Chaperonin CPN60-like 2, mitochondrial (VIT_09s0002g02240), Vitis vinifera [F6HY21]

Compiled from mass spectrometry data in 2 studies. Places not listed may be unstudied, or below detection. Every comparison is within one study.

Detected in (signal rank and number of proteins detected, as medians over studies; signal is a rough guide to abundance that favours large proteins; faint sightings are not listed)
leaf (Vitis vinifera with Grapevine red blotch virus) [no. 910 of 3000 (1 study)]
leaf [no. 1000 of 2900 (1 study)]
berry mesocarp [no. 880 of 1400 (1 study)]
leaf petiole (Vitis vinifera with Grapevine red blotch virus) [no. 1700 of 4000 (1 study)]
leaf petiole [no. 1800 of 3900 (1 study)]

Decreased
veraison vs pre-veraison, in berry mesocarp of Niagara Rosada grapevine: quantified only in Pre-veraison (n=3)
post-veraison vs pre-veraison, in berry mesocarp of Niagara Rosada grapevine: quantified only in Pre-veraison (n=3)